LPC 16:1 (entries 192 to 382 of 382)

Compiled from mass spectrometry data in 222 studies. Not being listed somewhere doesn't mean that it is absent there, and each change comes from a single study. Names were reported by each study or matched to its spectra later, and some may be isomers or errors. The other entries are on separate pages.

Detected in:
  hepatic portal vein serum (Macaca fascicularis): 1 study
  blood plasma (Mesocricetus auratus): 1 study
  brain (Mesocricetus auratus): 1 study
  juvenile whole animal (Metacarcinus magister): 1 study
  whole animal (Metacarcinus magister): 1 study
  C2C12 cells (Mus musculus): 1 study
  adrenal gland (Mus musculus): 1 study
  brown adipose tissue (Mus musculus): 1 study
  small intestine (Mus musculus): 1 study
  testis (Mus musculus): 1 study
  white adipose tissue (Mus musculus): 1 study
  embryonic fibroblasts (Mus musculus): 1 study
  embryonic stem cells (Mus musculus): 1 study
  induced pluripotent stem cells (Mus musculus): 1 study
  gastric antrum (Mus musculus): 1 study
  gastric corpus (Mus musculus): 1 study
  dorsal root ganglion (Mus musculus): 1 study
  macrophages (Mus musculus): 1 study
  epididymal adipose tissue (Mus musculus): 1 study
  blood (Mus musculus): 1 study
  gastroesophageal junction (Mus musculus): 1 study
  bone marrow-derived macrophages (Mus musculus): 1 study
  cortical neurons (Mus musculus): 1 study
  cecal contents (Mus musculus with Eggerthella lenta): 1 study
  large intestine contents (Mus musculus): 1 study
  large intestine contents (Mus musculus with Eggerthella lenta): 1 study
  small intestine contents (Mus musculus): 1 study
  small intestine contents (Mus musculus with Eggerthella lenta): 1 study
  blood serum (Mus musculus with Toxoplasma gondii): 1 study
  lung (Mus musculus with Mycobacterium tuberculosis): 1 study
  spinal cord (Mus musculus): 1 study
  adipose tissue (Mus musculus): 1 study
  embryonic liver (Mus musculus): 1 study
  embryonic cerebrospinal fluid (Mus musculus): 1 study
  inguinal adipose tissue (Mus musculus): 1 study
  perigonadal adipose tissue (Mus musculus): 1 study
  KPC cells (Mus musculus): 1 study
  colon (Mus musculus): 1 study
  heart ventricle (Mus musculus): 1 study
  liver tumor (Mus musculus): 1 study
  CD4+ T cells (Mus musculus): 1 study
  portal vein plasma (Mus musculus): 1 study
  CD8+ T cells (Mus musculus): 1 study
  cortex (Mus musculus): 1 study
  white adipose tissue (Myotis lucifugus): 1 study
  leaf (Ocimum basilicum): 1 study
  blood serum (Oncorhynchus mykiss): 1 study
  leaf (Oryza sativa): 1 study
  gill (Palaemon serratus): 1 study
  gonad (Palaemon serratus): 1 study
  hepatopancreas (Palaemon serratus): 1 study
  brain (Rattus norvegicus): 1 study
  supraspinatus muscle (Rattus norvegicus): 1 study
  distal colon (Rattus norvegicus): 1 study
  intestinal neoplasm (Rattus norvegicus): 1 study
  cortex (Rattus norvegicus): 1 study
  gastrocnemius muscle (Rattus norvegicus): 1 study
  skeletal muscle (vastus lateralis) (Rattus norvegicus): 1 study
  heart (Rattus norvegicus): 1 study
  kidney (Rattus norvegicus): 1 study
  adrenal gland (Rattus norvegicus): 1 study
  spleen (Rattus norvegicus): 1 study
  ovary (Rattus norvegicus): 1 study
  lung (Rattus norvegicus): 1 study
  small intestine (Rattus norvegicus): 1 study
  brown adipose tissue (Rattus norvegicus): 1 study
  white adipose tissue (Rattus norvegicus): 1 study
  vena cava (Rattus norvegicus): 1 study
  fruit (Solanum lycopersicum): 1 study
  optic chiasm (Xenopus laevis): 1 study
  optic tectum (Xenopus laevis): 1 study
  feces (microbial community with Homo sapiens): 1 study

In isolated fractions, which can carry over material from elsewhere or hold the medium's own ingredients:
  egg, lipid extract (Apis mellifera): 1 study
  corpus luteum, lipid droplets (Bos taurus): 1 study
  endometrial mesenchymal stem cells, culture medium (Homo sapiens): 1 study
  HT-29 cells, culture medium (Homo sapiens): 1 study
  Caco-2 cells, culture medium (Homo sapiens): 1 study
  skeletal muscle, mitochondria (Homo sapiens): 1 study
  culture medium (Homo sapiens): 1 study
  gastric corpus, isolated glands (Mus musculus): 1 study
  culture medium (Mus musculus): 1 study
  heart, mitochondria (Mus musculus): 1 study
  skeletal muscle, mitochondria (Mus musculus): 1 study
  blood plasma, lipoprotein fractions (Mus musculus): 1 study
  kidney cortex, mitochondria (Rattus norvegicus): 1 study

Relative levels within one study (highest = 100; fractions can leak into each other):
  Mus musculus: olfactory bulb 100, thalamus 79, medulla 79, pons 72, down to cerebellum 46

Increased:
  adipose tissue of wild-caught male Mozambique tilapia from Loskop Dam | pansteatitis vs healthy, in males | 4.8-fold (n=9)
  tricuspid aortic valve tissue from female patients with fibro-calcific aortic valve disease | fibrotic vs mildly diseased section | 4.5-fold (n=6)
  tricuspid aortic valve tissue from female patients with fibro-calcific aortic valve disease | calcific vs mildly diseased section | 5.3-fold (n=6)
  tricuspid aortic valve tissue from male patients with fibro-calcific aortic valve disease | calcific vs mildly diseased section | 2.2-fold (n=8)
  bicuspid aortic valve tissue from female patients with fibro-calcific aortic valve disease | calcific vs mildly diseased section | 4.2-fold (n=4)
  bicuspid aortic valve tissue from male patients with fibro-calcific aortic valve disease | calcific vs mildly diseased section | 4-fold (n=4)
  blood plasma of male C57BL/6 mice | diet reversal to 10% fat vs continued high-fat diet, at 24 weeks | 2.2-fold (n=8)
  blood plasma of male C57BL/6 mice | diet reversal to 10% fat vs continued high-fat diet, both with streptozotocin, at 24 weeks | 3.1-fold (n=9)
  blood plasma of healthy adult volunteers | enteral nutrition diet vs omnivore diet, day 5 | 1.7-fold (n=9)
  blood plasma of adult male F344 rats | 8 weeks of endurance training vs sedentary control | 1.7-fold (n=5)
  blood plasma of adult male F344 rats | 8 weeks of endurance treadmill training vs 8 weeks sedentary control | 2-fold (n=5)
  plasma of female mice with experimental autoimmune encephalomyelitis | lauric acid-rich diet vs normal chow, both with vehicle | 2.8-fold (n=9)
  blood plasma of Ldlr-/- mice fed a high-fat diet enriched in trans unsaturated fatty acids vs blood plasma of Ldlr-/- mice fed a high-fat diet enriched in cis unsaturated fatty acids | trans vs cis unsaturated high-fat diet | 2.1-fold (n=10)
  serum of adult male C57BL/6 mice | deoxycholic acid in drinking water vs plain water, both on chow diet | 1.8-fold (n=11)
  serum of adult male C57BL/6 mice | deoxycholic acid in drinking water vs plain water, both on chow diet | 1.7-fold (n=11)
  serum of Plp1-iCKO-Myrf mice | Sob-AM2 chow vs control chow in Cre-positive mice, 18 weeks after tamoxifen | 2.6-fold (n=8)
  serum of female C57BL/6J mice bearing subcutaneous tumors | low-fiber purified diet vs chow, both with anti-PD-1 | 1.6-fold (n=8)
  bone marrow-derived macrophages from male C57BL/6J mice | TLR2 ligand (48 h) vs untreated | 1.5-fold (n=4)
  bone marrow-derived macrophages from male C57BL/6J mice | TLR7 ligand (48 h) vs untreated | 1.9-fold (n=4)
  bone marrow-derived macrophages from male C57BL/6J mice | TLR9 ligand (48 h) vs untreated | 1.9-fold (n=4)
  bone marrow-derived macrophages differentiated in culture from C57BL/6J mice | TLR2 ligand (48 h) vs untreated | 1.5-fold (n=4)
  bone marrow-derived macrophages differentiated in culture from C57BL/6J mice | TLR7 ligand (48 h) vs untreated | 2.7-fold (n=4)
  bone marrow-derived macrophages differentiated in culture from C57BL/6J mice | TLR9 ligand (48 h) vs untreated | 2.3-fold (n=4)
  bone marrow-derived macrophages from C57BL/6J mice | TLR2 ligand (48 h) vs untreated, wild type | 2-fold (n=4)
  bone marrow-derived macrophages from C57BL/6J mice | TLR2 ligand (48 h) vs untreated, TRIF knockout | 2.1-fold (n=4)
  bone marrow-derived macrophages from C57BL/6J mice | TLR3 ligand (48 h) vs untreated, TRIF knockout | 2.2-fold (n=4)
  bone marrow-derived macrophages from C57BL/6J mice | TLR4 ligand (48 h) vs untreated, TRIF knockout | 2.4-fold (n=3)
  bone marrow-derived macrophages from C57BL/6J mice | TLR2 ligand (48 h) vs untreated | 2.4-fold (n=4)
  bone marrow-derived macrophages from C57BL/6J mice | TLR7 ligand (48 h) vs untreated | 2.2-fold (n=4)
  cecal contents of C57BL/6J mice | high-fat diet (placebo water) vs chow diet | 38-fold (n=3)
  cecal contents of C57BL/6J mice | vancomycin vs placebo, both on high-fat diet | 6.1-fold (n=4)
  cecal content of cefoperazone-treated adult C57BL/6 mice | 30 h after C. difficile challenge vs before challenge | 6-fold (n=7)
  cultured bloodstream-form Trypanosoma brucei brucei strain 427 cells | MMV688279 (0.5 µM, 5 h) vs DMSO | 1.6-fold (n=4)
  cultured bloodstream-form Trypanosoma brucei brucei strain 427 cells | MMV688776 (0.5 µM, 5 h) vs DMSO | 4.8-fold (n=3)
  cultured bloodstream-form Trypanosoma brucei brucei strain 427 cells | MMV688796 (0.5 µM, 5 h) vs DMSO | 7.5-fold (n=3)
  cultured bloodstream-form Trypanosoma brucei brucei strain 427 cells | MMV688797 (0.5 µM, 5 h) vs DMSO | 3.6-fold (n=4)
  cultured bloodstream-form Trypanosoma brucei brucei strain 427 cells | MMV688958 (0.5 µM, 5 h) vs DMSO | 5.5-fold (n=4)
  stool of healthy adult volunteers | exclusive enteral nutrition diet vs omnivore diet | 5.5-fold (n=10)
  gonads of adult male Palaemon serratus prawns vs gonads of adult female Palaemon serratus prawns | male vs female gonads | 16-fold (n=10)
  heart of adult male F344 rats | 8 weeks of endurance training vs sedentary control | 1.6-fold (n=5)
  left ventricle heart tissue of mice | infarct region 3 h after ischemia/reperfusion vs sham control | 3.3-fold (n=6)
  left ventricle heart tissue of mice | infarct region 24 h after ischemia/reperfusion vs sham control | 2.8-fold (n=6)
  left ventricle heart tissue of mice | infarct region 3 days after ischemia/reperfusion vs sham control | 1.8-fold (n=6)
  left ventricle heart tissue of mice | border region 3 h after ischemia/reperfusion vs sham control | 1.8-fold (n=6); this study has 2 more such comparisons
  liver of male humanized PPARa mice | PFOA vs vehicle | 3-fold (n=5)
  liver of adult mice | intermittent fasting vs ad libitum feeding, in wild-type mice | 1.8-fold (n=4)
  liver of Ldlr-/- mice | trans-fatty-acid vs cis-fatty-acid high-fat diet | 2.9-fold (n=10)
  lung of adult female BALB/c mice | 4 weeks after Mycobacterium tuberculosis infection vs uninfected | 1.7-fold (n=6)
  microdissected lung airways of adult male BALB/c mice | house dust mite sensitization vs saline, filtered air | 1.6-fold (n=8)
  mother bulbs of field-grown Corydalis yanhusuo | maturity period vs expansion period | 1.7-fold (n=3)
  human A+ erythrocyte cultures (pellets) | Babesia divergens infection vs uninfected | 3.4-fold (n=4)
  spinal cord of Plp1-iCKO-Myrf mice | Cre-positive (Myrf loss) vs Cre-negative, 12 weeks after tamoxifen | 3.7-fold (n=5)

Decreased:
  plasma of 36-week-old non-obese diabetic (NOD) mice | diabetic (type 1 diabetes) vs non-diabetic | 3.4-fold (n=30)
  blood plasma of mice | db/db diabetic vs db/m control | 2.2-fold (n=5)
  blood plasma of male C57BL/6 mice | high-fat diet vs control diet, at 16 weeks | 3.3-fold (n=10)
  blood plasma of male C57BL/6 mice | high-fat diet vs control diet, at 24 weeks | 2.7-fold (n=8)
  plasma of 129S1/SvImJ mice from Jackson Laboratory | high-fat diet with placebo vs chow diet | 1.7-fold (n=4)
  plasma of 129S6/SvEvTac mice from Taconic Farms | high-fat diet with placebo vs chow diet | 1.6-fold (n=4)
  blood plasma of female golden Syrian hamsters | SARS-CoV-2 infection vs mock, day 4 | 2.3-fold (n=5)
  plasma of mice bearing A375 human melanoma xenografts | long-chain triglyceride ketogenic diet vs control diet | 2.5-fold (n=11)
  plasma of mice bearing A375 human melanoma xenografts | LCT-MCT ketogenic diet vs control diet | 2.7-fold (n=10)
  plasma of mice bearing WM3000 human melanoma xenografts | long-chain triglyceride ketogenic diet vs control diet | 2.6-fold (n=12)
  plasma of mice bearing WM3000 human melanoma xenografts | LCT-MCT ketogenic diet vs control diet | 2.3-fold (n=12); this study has 4 more such comparisons
  maternal blood plasma from pregnant women | delivery vs first trimester | 1.7-fold (n=56)
  plasma of pregnant women | delivery vs first trimester | 1.6-fold (n=44)
  blood plasma of adult intensive care unit patients | septic shock with gram-negative bloodstream infection vs ICU controls | 2.2-fold (n=21)
  blood plasma of male C57BL/6 mice | high-fat diet for 10 weeks vs chow diet, both in adult mice | 2-fold (n=10)
  blood plasma of B16F10 melanoma-bearing C57BL/6 mice | SCD inhibitor CAY10566 vs vehicle, both on low oleic acid diet | 6.9-fold (n=6)
  blood plasma of rats fed a low-fat control diet | after meal vs before meal, control low-fat diet | 1.7-fold (n=10)
  blood plasma of rats fed a high-fat diet vs blood plasma of rats fed a low-fat control diet | high-fat diet vs low-fat control diet, before meal | 6.1-fold (n=10)
  blood plasma of rats fed a high-fat diet vs blood plasma of rats fed a low-fat control diet | high-fat diet vs low-fat control diet, after meal | 4-fold (n=10)
  blood plasma of adult male FVB/NJ mice | streptozotocin-induced diabetes (16 weeks) vs non-diabetic vehicle | 2.5-fold (n=6)
  serum of adult mice | TgLC vs TgL mice after tamoxifen, both fasted | 1.8-fold (n=4)
  anterior midshaft tibial cortical bone of human female body donors | skeletonised bone after 219-872 days outdoors vs fresh bone before placement | 9.3-fold (n=4)
  bone marrow-derived macrophages from male C57BL/6J mice | acetylated LDL preload vs untreated | 2.5-fold (n=4)
  bone marrow-derived macrophages differentiated in culture from C57BL/6J mice | TLR3 ligand (24 h) vs untreated | 2-fold (n=4)
  bone marrow-derived macrophages differentiated in culture from C57BL/6J mice | TLR4 ligand (24 h) vs untreated | 2.2-fold (n=4)
  bone marrow-derived macrophages differentiated in culture from C57BL/6J mice | TLR3 ligand (48 h) vs untreated | 2.4-fold (n=4)
  bone marrow-derived macrophages from C57BL/6J mice, wild-type | TLR3 ligand vs untreated | 2.3-fold (n=4)
  bone marrow-derived macrophages from C57BL/6J mice, IFNAR knockout | TLR3 ligand vs untreated, in IFNAR knockout cells | 1.6-fold (n=4)
  cecal contents of male 129S1 mice fed a high-fat diet vs cecal contents of male C57BL/6J mice fed a high-fat diet | 129S1 vs C57BL/6J | 2.3-fold (n=6)
  cecal contents of male 129S6 mice fed a high-fat diet vs cecal contents of male C57BL/6J mice fed a high-fat diet | 129S6 vs C57BL/6J | 4.3-fold (n=6)
  Veillonella parvula cells grown anaerobically in SK medium | lactate plus nitrate vs nitrate alone | quantified only in Nitrate (n=3)
  dorsal root ganglia of male C57BL/6 mice | high-fat diet vs control diet, at 16 weeks | 2.3-fold (n=10)
  esophageal biopsy tissue from patients | esophageal adenocarcinoma vs healthy normal esophagus | 4.7-fold (n=10)
  feces of infants and young children | age 2 months vs birth | 3.9-fold (n=40)
  feces of infants and young children | age 6 months vs birth | 4.7-fold (n=40)
  feces of infants and young children | age 24 months vs birth | 49-fold (n=40)
  feces of adult male C57BL/6 mice | Altered Schaedler flora colonization vs germ-free | 3-fold (n=6)
  feces of adult male C57BL/6 mice | specific pathogen free microbiota vs germ-free | 59-fold (n=6)
  cultured primary human hepatocytes | fatty acid-enriched medium vs untreated | 2.6-fold (n=4)
  human K562 cells | 1000 nM methotrexate (24 h) vs vehicle | 2.3-fold (n=10)
  liver of adult male C57BL/6JRcc mice | high-fat diet vs control diet after lactation, control diet from mother and during lactation | 3.1-fold (n=3)
  liver of adult male C57BL/6 mice | high-fat diet for offspring vs control diet, mothers on control diet | 2.6-fold (n=5)
  lungs of 10-week-old female WT C57BL/6J mice | ozone (2 ppm, 3 h) vs room air in WT mice | 2.2-fold (n=8)
  WM47 human melanoma xenograft tumors in mice | long-chain triglyceride ketogenic diet vs control diet | 1.6-fold (n=7)
  retina of mice | db/db diabetic vs db/m control | 1.5-fold (n=10)
  sciatic nerve of mice | db/db diabetic vs db/m control | 1.6-fold (n=10)
  subcutaneous white adipose tissue pools from humans | obese vs lean, subcutaneous depot | 2.1-fold (n=3)

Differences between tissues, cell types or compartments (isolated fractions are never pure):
  brain regions of 92-week-old wild-type C57BL/6N mice | cerebellum vs cerebral cortex | 1.7-fold lower (n=16)
  Homo sapiens | cord blood vs first trimester maternal plasma | 4.8-fold higher (n=44)
  Mus musculus | gastric corpus vs gastric antrum | 7.7-fold higher (n=6)
  Mus musculus | liver vs kidney, both saline-treated | 6.3-fold higher (n=5)
  Corydalis yanhusuo | son bulb vs mother bulb, expansion period | 1.7-fold higher (n=3)
  Corydalis yanhusuo | son bulb vs mother bulb, maturity period | 1.6-fold higher (n=3)